Title: Schizosaccharomyces pombe SPCC1393.09c RWD domain-containing protein C1393.09c [O94721]

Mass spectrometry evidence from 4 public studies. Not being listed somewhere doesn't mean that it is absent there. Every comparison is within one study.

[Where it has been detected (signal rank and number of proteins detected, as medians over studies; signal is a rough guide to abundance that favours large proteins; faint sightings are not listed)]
* cultured cells: rank 1500 of 3000 (2 studies, 1300 to 1600)

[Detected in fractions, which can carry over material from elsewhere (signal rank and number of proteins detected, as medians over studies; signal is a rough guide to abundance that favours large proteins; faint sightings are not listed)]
* cultured cells, culture medium: rank 810 of 2800 (1 study)

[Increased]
* fission yeast p41-nmt1:slp1 cells grown in EMM; thiamine (4 h, slp1 repression) vs 0 h: 1.8× (n=4)
* fission yeast p41-nmt1:slp1 cells grown in EMM; thiamine (5 h, slp1 repression) vs 0 h: 1.5× (n=4)
* fission yeast p41-nmt1:slp1 cells grown in EMM; thiamine (6 h, slp1 repression) vs 0 h: 1.7× (n=4)

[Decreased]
* culture medium of Schizosaccharomyces pombe cells grown in defined synthetic medium for 12 h; phosphate starvation for 12 h vs phosphate-replete medium: 2× (n=3)